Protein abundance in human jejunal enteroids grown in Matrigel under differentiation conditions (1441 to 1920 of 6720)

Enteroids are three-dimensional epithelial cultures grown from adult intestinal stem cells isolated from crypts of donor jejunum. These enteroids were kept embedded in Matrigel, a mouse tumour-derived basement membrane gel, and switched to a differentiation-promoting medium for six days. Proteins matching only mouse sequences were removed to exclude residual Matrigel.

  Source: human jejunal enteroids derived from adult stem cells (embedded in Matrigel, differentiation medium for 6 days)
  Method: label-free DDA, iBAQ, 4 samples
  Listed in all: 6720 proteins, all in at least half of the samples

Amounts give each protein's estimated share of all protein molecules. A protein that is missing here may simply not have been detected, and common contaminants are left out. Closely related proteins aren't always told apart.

gene_name	protein	amount (ppm)	found_in
CARM1	Histone-arginine methyltransferase CARM1	84	4/4
SSR3	Translocon-associated protein subunit gamma	84	4/4
EPB41L2	Band 4.1-like protein 2	84	4/4
MFF	Mitochondrial fission factor	84	4/4
FKBP2	Peptidyl-prolyl cis-trans isomerase FKBP2	84	4/4
GON7	EKC/KEOPS complex subunit GON7	84	4/4
NDUFA2	NADH dehydrogenase [ubiquinone] 1 alpha subcomplex subunit 2	84	4/4
CORO7	Coronin-7	84	4/4
LMAN1	Protein ERGIC-53	84	4/4
TOR4A	Torsin-4A	84	4/4
FBL	rRNA 2'-O-methyltransferase fibrillarin	84	4/4
RCN2	Reticulocalbin-2	84	4/4
YIPF6	Protein YIPF6	84	4/4
SAFB	Scaffold attachment factor B1	84	4/4
PPP3CA	Protein phosphatase 3 catalytic subunit alpha	84	4/4
RPL36AL	Ribosomal protein eL42-like	84	4/4
RCC2	Protein RCC2	83	4/4
Smad3	Mothers against decapentaplegic homolog 3	83	4/4
AK4	Adenylate kinase 4, mitochondrial	83	4/4
IFITM3	Interferon-induced transmembrane protein 3	83	4/4
IMUP	Immortalization up-regulated protein	83	4/4
C11orf98	Uncharacterized protein C11orf98	83	4/4
PYCR2	Pyrroline-5-carboxylate reductase 2	83	4/4
KCMF1	E3 ubiquitin-protein ligase KCMF1	83	4/4
TMEM205	Transmembrane protein 205	83	4/4
MCRIP2	MAPK regulated corepressor interacting protein 2	83	4/4
SSH3	Protein phosphatase Slingshot homolog 3	83	4/4
VKORC1L1	Vitamin K epoxide reductase complex subunit 1-like protein 1	82	4/4
PDAP1	28 kDa heat- and acid-stable phosphoprotein	82	4/4
PLOD1	Procollagen-lysine,2-oxoglutarate 5-dioxygenase 1	82	4/4
LPP	Lipoma-preferred partner	82	4/4
TM7SF2	Delta(14)-sterol reductase TM7SF2	82	4/4
PDXDC1	Pyridoxal-dependent decarboxylase domain-containing protein 1	82	4/4
Dynll1	Dynein light chain 1, cytoplasmic	82	4/4
Rab5b	Ras-related protein Rab-5B	82	4/4
HACD2	Very-long-chain (3R)-3-hydroxyacyl-CoA dehydratase 2	82	4/4
LCN2	Neutrophil gelatinase-associated lipocalin	81	4/4
Mat2a	S-adenosylmethionine synthase isoform type-2	81	4/4
RANGRF	Ran guanine nucleotide release factor	81	4/4
HIBCH	3-hydroxyisobutyryl-CoA hydrolase, mitochondrial	81	4/4
RDH5	Retinol dehydrogenase 5	81	4/4
GDF15	Growth/differentiation factor 15	81	4/4
AP1G1	AP-1 complex subunit gamma-1	81	4/4
CHTOP	Chromatin target of PRMT1 protein	81	4/4
ATAD3A	ATPase family AAA domain-containing protein 3A	81	4/4
FEN1	Flap endonuclease 1	81	4/4
PFDN2	Prefoldin subunit 2	80	4/4
ITGA2	Integrin alpha-2	80	4/4
SUPT16H	FACT complex subunit SPT16	80	4/4
EIF3D	Eukaryotic translation initiation factor 3 subunit D	80	4/4
C19orf25	UPF0449 protein C19orf25	80	4/4
HLA-G	HLA class I histocompatibility antigen, alpha chain G	80	4/4
TUBA1A	Tubulin alpha-1A chain	80	4/4
ASNS	Asparagine synthetase [glutamine-hydrolyzing]	80	4/4
CTPS1	CTP synthase 1	80	4/4
NIBAN2	Protein Niban 2	80	4/4
OCIAD2	OCIA domain-containing protein 2	80	4/4
POLR2M	DNA-directed RNA polymerase II subunit GRINL1A, isoforms 4/5	80	4/4
SKIC8	Superkiller complex protein 8	80	4/4
Rac2	Ras-related C3 botulinum toxin substrate 2	80	4/4
H1-10	Histone H1.10	79	4/4
SPCS2	Signal peptidase complex subunit 2	79	4/4
TMEM208	Transmembrane protein 208	79	4/4
SLC16A3	Monocarboxylate transporter 4	79	4/4
LAMTOR3	Ragulator complex protein LAMTOR3	79	4/4
Rps15	Small ribosomal subunit protein uS19	79	4/4
AIMP1	Aminoacyl tRNA synthase complex-interacting multifunctional protein 1	79	4/4
Ap2b1	AP-2 complex subunit beta	79	4/4
RING1	E3 ubiquitin-protein ligase RING1	79	4/4
DDX6	Probable ATP-dependent RNA helicase DDX6	79	4/4
RAB3D	Ras-related protein Rab-3D	78	4/4
GRSF1	G-rich sequence factor 1	78	4/4
RBM3	RNA-binding protein 3	78	4/4
DUSP3	Dual specificity protein phosphatase 3	78	4/4
ATOX1	Copper transport protein ATOX1	78	4/4
PC	Pyruvate carboxylase, mitochondrial	78	4/4
DECR1	2,4-dienoyl-CoA reductase [(3E)-enoyl-CoA-producing], mitochondrial	78	4/4
FLII	Protein flightless-1 homolog	78	4/4
Ahcyl1	S-adenosylhomocysteine hydrolase-like protein 1	77	4/4
YAP1	Transcriptional coactivator YAP1	77	4/4
LMNB2	Lamin-B2	77	4/4
GAR1	H/ACA ribonucleoprotein complex subunit 1	77	4/4
CDH17	Cadherin-17	77	4/4
Spcs3	Signal peptidase complex subunit 3	77	4/4
IRF3	Interferon regulatory factor 3	77	4/4
CDC37	Hsp90 co-chaperone Cdc37	77	4/4
TIMM23/TIMM23B	Mitochondrial import inner membrane translocase subunit Tim23	77	4/4
BDH2	Dehydrogenase/reductase SDR family member 6	76	4/4
PCCB	Propionyl-CoA carboxylase beta chain, mitochondrial	76	4/4
NUP210	Nuclear pore membrane glycoprotein 210	76	4/4
HPCAL1/HPCA	Hippocalcin-like protein 1	76	4/4
AFG3L2	Mitochondrial inner membrane m-AAA protease component AFG3L2	76	4/4
MRPL1	Large ribosomal subunit protein uL1m	76	4/4
RPA1	Replication protein A 70 kDa DNA-binding subunit	76	4/4
LARS1	Leucine--tRNA ligase, cytoplasmic	76	4/4
CLIC3	Chloride intracellular channel protein 3	76	4/4
AP2A2	AP-2 complex subunit alpha-2	76	4/4
NAPA	Alpha-soluble NSF attachment protein	76	4/4
OSGEP	tRNA N6-adenosine threonylcarbamoyltransferase	76	4/4
AP1M2	AP-1 complex subunit mu-2	76	4/4
MAP4	Microtubule-associated protein 4	76	4/4
PLGRKT	Plasminogen receptor (KT)	76	4/4
RALB	Ras-related protein Ral-B	76	4/4
STX7	Syntaxin-7	75	4/4
LPCAT2	Lysophosphatidylcholine acyltransferase 2	75	4/4
PRPSAP2	Phosphoribosyl pyrophosphate synthase-associated protein 2	75	4/4
ATP6V1F	V-type proton ATPase subunit F	75	4/4
PBXIP1	Pre-B-cell leukemia transcription factor-interacting protein 1	75	4/4
CADM4	Cell adhesion molecule 4	75	4/4
RAB8A	Ras-related protein Rab-8A	75	4/4
MTCH1	Mitochondrial carrier homolog 1	75	4/4
UGP2	UTP--glucose-1-phosphate uridylyltransferase	75	4/4
CPSF7	Cleavage and polyadenylation specificity factor subunit 7	75	4/4
NCBP1	Nuclear cap-binding protein subunit 1	74	4/4
KRAS	GTPase KRas	74	4/4
ZFPL1	Zinc finger protein-like 1	74	4/4
TMT1A	Thiol S-methyltransferase TMT1A	74	4/4
SERPINH1	Serpin H1	74	4/4
Tra2a	Transformer-2 protein homolog alpha	74	4/4
Sf3b4	Splicing factor 3B subunit 4	74	4/4
QDPR	Dihydropteridine reductase	74	4/4
NADSYN1	Glutamine-dependent NAD(+) synthetase	74	4/4
P4HTM	Transmembrane prolyl 4-hydroxylase	74	4/4
TIAL1	Nucleolysin TIAR	74	4/4
DDX1	ATP-dependent RNA helicase DDX1	74	4/4
WDR54	WD repeat-containing protein 54	73	4/4
NDUFA12	NADH dehydrogenase [ubiquinone] 1 alpha subcomplex subunit 12	73	4/4
HK1	Hexokinase-1	73	4/4
GBA1	Lysosomal acid glucosylceramidase	73	4/4
MAVS	Mitochondrial antiviral-signaling protein	73	4/4
TIMM8B	Mitochondrial import inner membrane translocase subunit Tim8 B	73	4/4
TRIM25	E3 ubiquitin/ISG15 ligase TRIM25	73	4/4
MMAB	Corrinoid adenosyltransferase MMAB	73	4/4
ATP6V0D1	V-type proton ATPase subunit d 1	73	4/4
OSTF1	Osteoclast-stimulating factor 1	72	4/4
IRGQ	Immunity-related GTPase family Q protein	72	4/4
IDE	Insulin-degrading enzyme	72	4/4
GATD3	Glutamine amidotransferase-like class 1 domain-containing protein 3, mitochondrial	72	4/4
EIF4B	Eukaryotic translation initiation factor 4B	72	4/4
MPI	Mannose-6-phosphate isomerase	72	4/4
LENG9	Leukocyte receptor cluster member 9	72	4/4
CLTA	Clathrin light chain A	72	4/4
AARS2	Alanine--tRNA ligase, mitochondrial	72	4/4
COPS4	COP9 signalosome complex subunit 4	72	4/4
TMED5	Transmembrane emp24 domain-containing protein 5	72	4/4
TIGAR	Fructose-2,6-bisphosphatase TIGAR	72	4/4
JPT2	Jupiter microtubule associated homolog 2	71	4/4
Ormdl3	ORM1-like protein 3	71	4/4
CREG1	Protein CREG1	71	4/4
GSDMD	Gasdermin-D	71	4/4
CTSH	Pro-cathepsin H	71	4/4
DBNL	Drebrin-like protein	71	4/4
NMT1	Glycylpeptide N-tetradecanoyltransferase 1	71	4/4
PYGL	Glycogen phosphorylase, liver form	71	4/4
IGF2BP2	Insulin-like growth factor 2 mRNA-binding protein 2	71	4/4
AGPAT2	1-acyl-sn-glycerol-3-phosphate acyltransferase beta	71	4/4
ACOT8	Acyl-coenzyme A thioesterase 8	71	4/4
TSFM	Elongation factor Ts, mitochondrial	71	4/4
DGAT1	Diacylglycerol O-acyltransferase 1	71	4/4
SEPTIN1	Septin-1	70	3/4
BSCL2	Seipin	70	4/4
PSENEN	Gamma-secretase subunit PEN-2	70	4/4
ASS1	Argininosuccinate synthase	70	4/4
TOP1	DNA topoisomerase 1	70	4/4
Rap2b	Ras-related protein Rap-2b	70	4/4
CLDN4	Claudin-4	70	3/4
XRN2	5'-3' exoribonuclease 2	70	4/4
CSNK1A1	Casein kinase I isoform alpha	70	4/4
BPNT1	3'(2'),5'-bisphosphate nucleotidase 1	70	4/4
INPP1	Inositol polyphosphate 1-phosphatase	69	4/4
FAM83H	Protein FAM83H	69	4/4
LAMTOR5	Ragulator complex protein LAMTOR5	69	4/4
Btf3l4	Transcription factor BTF3 homolog 4	69	4/4
MRPL4	Large ribosomal subunit protein uL4m	69	4/4
GADD45GIP1	Large ribosomal subunit protein mL64	69	4/4
MRPS6	Small ribosomal subunit protein bS6m	69	4/4
GLA	Alpha-galactosidase A	69	4/4
MMGT1	ER membrane protein complex subunit 5	69	4/4
NUP62	Nuclear pore glycoprotein p62	69	4/4
CTTN	Src substrate cortactin	69	4/4
RNF170	E3 ubiquitin-protein ligase RNF170	69	4/4
TSPAN15	Tetraspanin-15	69	4/4
PAK2	Serine/threonine-protein kinase PAK 2	69	4/4
DHRS7	Dehydrogenase/reductase SDR family member 7	69	4/4
SF3A1	Splicing factor 3A subunit 1	69	4/4
STX6	Syntaxin-6	69	4/4
PNPO	Pyridoxine-5'-phosphate oxidase	69	4/4
NME6	Nucleoside diphosphate kinase 6	69	4/4
SBDS	Ribosome maturation protein SBDS	68	4/4
SEC16A	Protein transport protein Sec16A	68	4/4
FUBP3	Far upstream element-binding protein 3	68	4/4
GNAI3	Guanine nucleotide-binding protein G(i) subunit alpha-3	68	4/4
SFT2D3	Vesicle transport protein SFT2C	68	4/4
TPRN	Taperin	68	4/4
ADD3	Gamma-adducin	68	4/4
PIGT	GPI-anchor transamidase component PIGT	68	4/4
TACSTD2	Tumor-associated calcium signal transducer 2	68	4/4
NENF	Neudesin	68	4/4
TBCB	Tubulin-folding cofactor B	68	4/4
CSNK1D	Casein kinase I isoform delta	68	4/4
DOLPP1	Dolichyldiphosphatase 1	68	4/4
Psmc1	26S proteasome regulatory subunit 4	67	4/4
MCM4	DNA replication licensing factor MCM4	67	4/4
NSF	Vesicle-fusing ATPase	67	4/4
MRPS17	Small ribosomal subunit protein uS17m	67	4/4
TRIR	Telomerase RNA component interacting RNase	67	4/4
LSM2	U6 snRNA-associated Sm-like protein LSm2	67	4/4
MAP2K3	Dual specificity mitogen-activated protein kinase kinase 3	67	4/4
ACP2	Lysosomal acid phosphatase	67	4/4
BCKDHB	2-oxoisovalerate dehydrogenase subunit beta, mitochondrial	67	4/4
TMUB1	Transmembrane and ubiquitin-like domain-containing protein 1	67	4/4
LRBA	Lipopolysaccharide-responsive and beige-like anchor protein	67	4/4
CD276	CD276 antigen	67	4/4
FKBP9	Peptidyl-prolyl cis-trans isomerase FKBP9	67	4/4
DNAJC9	DnaJ homolog subfamily C member 9	67	4/4
SH3GL1	Endophilin-A2	67	4/4
EIF5	Eukaryotic translation initiation factor 5	67	4/4
MESD	LRP chaperone MESD	67	4/4
PSPH	Phosphoserine phosphatase	67	4/4
AACS	Acetoacetyl-CoA synthetase	67	4/4
GNL1	Guanine nucleotide-binding protein-like 1	67	4/4
ASF1B	Histone chaperone ASF1B	67	4/4
RTKN	Rhotekin	67	4/4
SLC16A1	Monocarboxylate transporter 1	67	4/4
ALAD	Delta-aminolevulinic acid dehydratase	66	4/4
CYB561D2	Transmembrane reductase CYB561D2	66	4/4
TMEM41A	Transmembrane protein 41A	66	4/4
PSMD12	26S proteasome non-ATPase regulatory subunit 12	66	4/4
COX7A2L	Cytochrome c oxidase subunit 7A2-like, mitochondrial	66	3/4
DYNC1LI2	Cytoplasmic dynein 1 light intermediate chain 2	66	4/4
EHHADH	Peroxisomal bifunctional enzyme	66	4/4
HEBP2	Heme-binding protein 2	66	4/4
ZYX	Zyxin	66	4/4
PSMG2	Proteasome assembly chaperone 2	66	4/4
CHID1	Chitinase domain-containing protein 1	65	4/4
GLMP	Glycosylated lysosomal membrane protein	65	4/4
TESC	Calcineurin B homologous protein 3	65	4/4
SUMO1	Small ubiquitin-related modifier 1	65	4/4
CSDE1	Cold shock domain-containing protein E1	65	4/4
PITHD1	PITH domain-containing protein 1	65	4/4
MRPL41	Large ribosomal subunit protein mL41	65	4/4
PGM2	Phosphopentomutase	65	4/4
PMPCA	Mitochondrial-processing peptidase subunit alpha	65	4/4
RNASEH2C	Ribonuclease H2 subunit C	64	4/4
Fbll1	RNA 2'-O-methyltransferase FBLL1	64	4/4
SF3B6	Splicing factor 3B subunit 6	64	4/4
SLC39A11	Zinc transporter ZIP11	64	4/4
OXSR1	Serine/threonine-protein kinase OSR1	64	4/4
NDUFA8	NADH dehydrogenase [ubiquinone] 1 alpha subcomplex subunit 8	64	4/4
GPD2	Glycerol-3-phosphate dehydrogenase, mitochondrial	64	4/4
SAE1	SUMO-activating enzyme subunit 1	64	4/4
ACADM	Medium-chain specific acyl-CoA dehydrogenase, mitochondrial	64	4/4
IQGAP2	Ras GTPase-activating-like protein IQGAP2	64	4/4
GNG10	Guanine nucleotide-binding protein G(I)/G(S)/G(O) subunit gamma-10	63	4/4
LRRC20	Leucine-rich repeat-containing protein 20	63	4/4
CORO1B	Coronin-1B	63	4/4
ABI1	Abl interactor 1	63	4/4
QTRT1	Queuine tRNA-ribosyltransferase catalytic subunit 1	63	4/4
NAE1	NEDD8-activating enzyme E1 regulatory subunit	63	4/4
CAB39	Calcium-binding protein 39	63	4/4
PBDC1	Protein PBDC1	63	4/4
HUWE1	E3 ubiquitin-protein ligase HUWE1	63	4/4
MICOS13	MICOS complex subunit MIC13	63	4/4
PPP2CA	Serine/threonine-protein phosphatase 2A catalytic subunit alpha isoform	63	4/4
PPP1R13L	RelA-associated inhibitor	63	4/4
EMC1	ER membrane protein complex subunit 1	63	4/4
CPPED1	Serine/threonine-protein phosphatase CPPED1	62	4/4
NBEAL2	Neurobeachin-like protein 2	62	4/4
SELENBP1	Methanethiol oxidase	62	4/4
Naca	Nascent polypeptide-associated complex subunit alpha, muscle-specific form	62	4/4
ENOPH1	Enolase-phosphatase E1	62	4/4
RAB5A	Ras-related protein Rab-5A	62	4/4
KIAA2013	Uncharacterized protein KIAA2013	62	4/4
KGD4	Alpha-ketoglutarate dehydrogenase component 4	62	4/4
PGPEP1	Pyroglutamyl-peptidase 1	62	4/4
CELF1	CUGBP Elav-like family member 1	62	4/4
NCSTN	Nicastrin	62	4/4
SF3B2	Splicing factor 3B subunit 2	62	4/4
PTRHD1	Putative peptidyl-tRNA hydrolase PTRHD1	62	4/4
Edf1	Endothelial differentiation-related factor 1	62	4/4
EIF4A2	Eukaryotic initiation factor 4A-II	62	4/4
DSC2	Desmocollin-2	62	4/4
DDX18	ATP-dependent RNA helicase DDX18	62	4/4
CKAP4	Cytoskeleton-associated protein 4	62	4/4
GOLT1B	Vesicle transport protein GOT1B	62	4/4
NAT2	Arylamine N-acetyltransferase 2	62	4/4
NDUFS5	NADH dehydrogenase [ubiquinone] iron-sulfur protein 5	62	4/4
Cltb	Clathrin light chain B	62	4/4
UROD	Uroporphyrinogen decarboxylase	62	4/4
JMJD7	Bifunctional peptidase and (3S)-lysyl hydroxylase JMJD7	62	4/4
PTGES2	Prostaglandin E synthase 2	62	4/4
Ppp1ca	Serine/threonine-protein phosphatase PP1-alpha catalytic subunit	61	4/4
RPS6KA1	Ribosomal protein S6 kinase alpha-1	61	4/4
Smu1	WD40 repeat-containing protein SMU1	61	4/4
CD63	CD63 antigen	61	4/4
TOMM20	Mitochondrial import receptor subunit TOM20 homolog	61	4/4
FBP2	Fructose-1,6-bisphosphatase isozyme 2	61	4/4
CPT2	Carnitine O-palmitoyltransferase 2, mitochondrial	61	4/4
CHMP5	Charged multivesicular body protein 5	61	4/4
FA2H	Fatty acid 2-hydroxylase	61	4/4
CIAO1	Probable cytosolic iron-sulfur protein assembly protein CIAO1	61	4/4
SDF2L1	Stromal cell-derived factor 2-like protein 1	61	4/4
CASP6	Caspase-6	61	4/4
COLGALT1	Procollagen galactosyltransferase 1	61	4/4
KLC4	Kinesin light chain 4	60	4/4
RWDD4	RWD domain-containing protein 4	60	4/4
DCPS	m7GpppX diphosphatase	60	4/4
OPLAH	5-oxoprolinase	60	4/4
FAM98B	Protein FAM98B	60	4/4
KPNA6	Importin subunit alpha-7	60	4/4
UFC1	Ubiquitin-fold modifier-conjugating enzyme 1	60	4/4
MRPL44	Large ribosomal subunit protein mL44	60	4/4
UBXN4	UBX domain-containing protein 4	60	4/4
UFD1	Ubiquitin recognition factor in ER-associated degradation protein 1	60	4/4
NAT14	Probable N-acetyltransferase 14	60	3/4
H2bu2/H2bc26	H2B.U histone 2	60	4/4
CERS6	Ceramide synthase 6	60	4/4
PFKFB2	6-phosphofructo-2-kinase/fructose-2,6-bisphosphatase 2	60	4/4
SULT1A3/SULT1A4	Sulfotransferase 1A3	60	4/4
PRPF8	Pre-mRNA-processing-splicing factor 8	60	4/4
BTF3	Transcription factor BTF3	60	4/4
Ormdl2	ORM1-like protein 2	60	4/4
MYO1D	Unconventional myosin-Id	60	4/4
C11orf54	Ester hydrolase C11orf54	60	4/4
TEX264	Testis-expressed protein 264	59	4/4
ENSA	Alpha-endosulfine	59	4/4
NOMO2/NOMO3	BOS complex subunit NOMO2	59	4/4
Rhog	Rho-related GTP-binding protein RhoG	59	4/4
STK24	Serine/threonine-protein kinase 24	59	4/4
XPO7	Exportin-7	59	4/4
SLC52A2	Solute carrier family 52, riboflavin transporter, member 2	59	4/4
SNAP23	Synaptosomal-associated protein 23	59	4/4
RAMACL/RAMAC	RNA guanine-N7 methyltransferase-activating subunit-like protein	58	4/4
Hdac3	Histone deacetylase 3	58	4/4
UPF1	Regulator of nonsense transcripts 1	58	4/4
MAD2L1	Mitotic spindle assembly checkpoint protein MAD2A	58	4/4
ACAD9	Complex I assembly factor ACAD9, mitochondrial	58	4/4
WDR18	WD repeat-containing protein 18	58	4/4
Tmbim6	Bax inhibitor 1	58	4/4
ACSS1	Acetyl-coenzyme A synthetase 2-like, mitochondrial	58	4/4
SRC	Proto-oncogene tyrosine-protein kinase Src	58	4/4
ARL8A	ADP-ribosylation factor-like protein 8A	58	4/4
ACYP1	Acylphosphatase-1	58	4/4
NUP155	Nuclear pore complex protein Nup155	58	4/4
TOMM70	Mitochondrial import receptor subunit TOM70	58	4/4
CSNK2A1/CSNK2A3	Casein kinase II subunit alpha	58	4/4
ZNF511	Zinc finger protein 511	58	4/4
SMIM22	Small integral membrane protein 22	58	4/4
PPME1	Protein phosphatase methylesterase 1	58	4/4
KDM1A	Lysine-specific histone demethylase 1A	58	4/4
TCEA1	Transcription elongation factor A protein 1	58	4/4
RBM4	RNA-binding protein 4	57	4/4
ANP32B	Acidic leucine-rich nuclear phosphoprotein 32 family member B	57	4/4
CHLSN	Protein cholesin	57	4/4
KYAT3	Kynurenine--oxoglutarate transaminase 3	57	4/4
LRRFIP1	Leucine-rich repeat flightless-interacting protein 1	57	4/4
PARVA	Alpha-parvin	57	4/4
UMPS	Uridine 5'-monophosphate synthase	57	4/4
SEPHS1	Selenide, water dikinase 1	57	4/4
UCHL5	Ubiquitin carboxyl-terminal hydrolase isozyme L5	57	4/4
PHETA1	Sesquipedalian-1	57	4/4
CANT1	Soluble calcium-activated nucleotidase 1	57	4/4
PIGS	GPI-anchor transamidase component PIGS	57	4/4
RETSAT	All-trans-retinol 13,14-reductase	57	4/4
ADI1	Acireductone dioxygenase	57	4/4
VPS4B	Vacuolar protein sorting-associated protein 4B	57	4/4
ASF1A	Histone chaperone ASF1A	57	4/4
CTSA	Lysosomal protective protein	57	4/4
NDRG3	Protein NDRG3	56	4/4
CSTF1	Cleavage stimulation factor subunit 1	56	4/4
CD47	Leukocyte surface antigen CD47	56	4/4
ADSS2	Adenylosuccinate synthetase isozyme 2	56	4/4
QNG1	Queuosine 5'-phosphate N-glycosylase/hydrolase	56	4/4
DYNC1I2	Cytoplasmic dynein 1 intermediate chain 2	56	4/4
TJP2	Tight junction protein 2	56	4/4
DLAT	Dihydrolipoyllysine-residue acetyltransferase component of pyruvate dehydrogenase complex, mitochondrial	56	4/4
MAP2K1	Dual specificity mitogen-activated protein kinase kinase 1	56	4/4
NFU1	NFU1 iron-sulfur cluster scaffold homolog, mitochondrial	56	4/4
SDCBP	Syntenin-1	56	4/4
COMMD5	COMM domain-containing protein 5	56	4/4
BCS1L	Mitochondrial chaperone BCS1	56	4/4
PRKAG1	5'-AMP-activated protein kinase subunit gamma-1	56	4/4
IDI1	Isopentenyl-diphosphate Delta-isomerase 1	56	4/4
SAR1A	Small COPII coat GTPase SAR1A	56	4/4
Atad1	Outer mitochondrial transmembrane helix translocase	56	4/4
GRB2	Growth factor receptor-bound protein 2	56	4/4
CAST	Calpastatin	56	4/4
UNC45A	Protein unc-45 homolog A	55	4/4
FHL2	Four and a half LIM domains protein 2	55	4/4
HSD17B2	17-beta-hydroxysteroid dehydrogenase type 2	55	4/4
DYNLT1	Dynein light chain Tctex-type 1	55	4/4
PSMD7	26S proteasome non-ATPase regulatory subunit 7	55	4/4
TXNRD1	Thioredoxin reductase 1, cytoplasmic	55	4/4
ARHGAP8	Rho GTPase-activating protein 8	55	4/4
RAE1	mRNA export factor RAE1	55	4/4
SRRT	Serrate RNA effector molecule homolog	55	4/4
FN3KRP	Ketosamine-3-kinase	55	4/4
VPS28	Vacuolar protein sorting-associated protein 28 homolog	55	4/4
VMP1	Vacuole membrane protein 1	54	4/4
BZW2	eIF5-mimic protein 1	54	4/4
PCDH1	Protocadherin-1	54	4/4
RAB4B	Ras-related protein Rab-4B	54	4/4
FKBP3	Peptidyl-prolyl cis-trans isomerase FKBP3	54	4/4
SF3B5	Splicing factor 3B subunit 5	54	4/4
NAA50	N-alpha-acetyltransferase 50	54	4/4
SUGT1	Protein SGT1 homolog	54	4/4
IGSF8	Immunoglobulin superfamily member 8	54	4/4
ARMT1	Damage-control phosphatase ARMT1	54	4/4
CDKN2AIPNL	CDKN2AIP N-terminal-like protein	54	4/4
UBAP2L	Ubiquitin-associated protein 2-like	54	4/4
SIGIRR	Single Ig IL-1-related receptor	54	4/4
DNAJA2	DnaJ homolog subfamily A member 2	54	4/4
NUCB2	Nucleobindin-2	53	4/4
XPOT	Exportin-T	53	4/4
SMIM7	Small integral membrane protein 7	53	4/4
VPS29	Vacuolar protein sorting-associated protein 29	53	4/4
POMP	Proteasome maturation protein	53	4/4
IST1	IST1 homolog	53	4/4
CLINT1	Clathrin interactor 1	53	4/4
MRPL45	Large ribosomal subunit protein mL45	53	4/4
RAB43	Ras-related protein Rab-43	53	4/4
HDLBP	Vigilin	53	4/4
SRM	Spermidine synthase	53	4/4
PPM1G	Protein phosphatase 1G	53	4/4
ZC3H15	Zinc finger CCCH domain-containing protein 15	53	4/4
CARS1	Cysteine--tRNA ligase, cytoplasmic	53	4/4
PNPT1	Polyribonucleotide nucleotidyltransferase 1, mitochondrial	53	4/4
GALNT3	Polypeptide N-acetylgalactosaminyltransferase 3	53	4/4
POLR2E	DNA-directed RNA polymerases I, II, and III subunit RPABC1	53	4/4
EIF2AK2	Interferon-induced, double-stranded RNA-activated protein kinase	53	4/4
HSPA4L	Heat shock 70 kDa protein 4L	53	4/4
PDE12	2',5'-phosphodiesterase 12	53	4/4
SF3A3	Splicing factor 3A subunit 3	53	4/4
SLC12A9	Solute carrier family 12 member 9	53	4/4
CD82	CD82 antigen	53	4/4
SMIM20	Small integral membrane protein 20	53	4/4
ARL8B	ADP-ribosylation factor-like protein 8B	53	4/4
CYSRT1	Cysteine-rich tail protein 1	53	2/4
HMGCS1	Hydroxymethylglutaryl-CoA synthase, cytoplasmic	53	4/4
AP1G2	AP-1 complex subunit gamma-like 2	53	4/4
FAM8A1	Protein FAM8A1	53	4/4
EIF2A	Eukaryotic translation initiation factor 2A	52	4/4
MICOS10	MICOS complex subunit MIC10	52	4/4
MCFD2	Multiple coagulation factor deficiency protein 2	52	4/4
Rbbp4	Histone-binding protein RBBP4	52	4/4
STMN1	Stathmin	52	4/4
EIF4EBP1	Eukaryotic translation initiation factor 4E-binding protein 1	52	4/4
MARS2	Methionine--tRNA ligase, mitochondrial	52	4/4
Emc6	ER membrane protein complex subunit 6	52	4/4
PKN2	Serine/threonine-protein kinase N2	52	4/4
Skp1	S-phase kinase-associated protein 1	52	4/4
DRAP1	Dr1-associated corepressor	52	4/4
MRPS27	Small ribosomal subunit protein mS27	52	4/4
PLCB3	1-phosphatidylinositol 4,5-bisphosphate phosphodiesterase beta-3	52	4/4
ATP6AP2	Renin receptor	52	4/4
Dctn6	Dynactin subunit 6	52	4/4
TFAM	Transcription factor A, mitochondrial	52	4/4
APPL1	DCC-interacting protein 13-alpha	52	4/4
EIF2B4	Translation initiation factor eIF2B subunit delta	52	4/4
RELA	Transcription factor p65	52	4/4
SHARPIN	Sharpin	52	4/4
ENTPD2	Ectonucleoside triphosphate diphosphohydrolase 2	52	4/4
DIAPH1	Protein diaphanous homolog 1	52	4/4
MMS19	MMS19 nucleotide excision repair protein homolog	51	4/4
SRP72	Signal recognition particle subunit SRP72	51	4/4
Srsf5	Serine/arginine-rich splicing factor 5	51	4/4
GTF2I	General transcription factor II-I	51	4/4
Ppp1cc	Serine/threonine-protein phosphatase PP1-gamma catalytic subunit	51	4/4
ADSL	Adenylosuccinate lyase	51	4/4
ABCB8	Mitochondrial potassium channel ATP-binding subunit	51	4/4
ERGIC2	Endoplasmic reticulum-Golgi intermediate compartment protein 2	51	4/4
TPMT	Thiopurine S-methyltransferase	51	4/4
CORO2A	Coronin-2A	51	4/4
NCKAP1	Nck-associated protein 1	51	4/4
VASP	Vasodilator-stimulated phosphoprotein	51	4/4
TXN2	Thioredoxin, mitochondrial	51	4/4
ALCAM	CD166 antigen	51	4/4
UBA6	Ubiquitin-like modifier-activating enzyme 6	51	4/4
PREB	Guanine nucleotide-exchange factor SEC12	51	4/4
EIF4G2	Eukaryotic translation initiation factor 4 gamma 2	51	4/4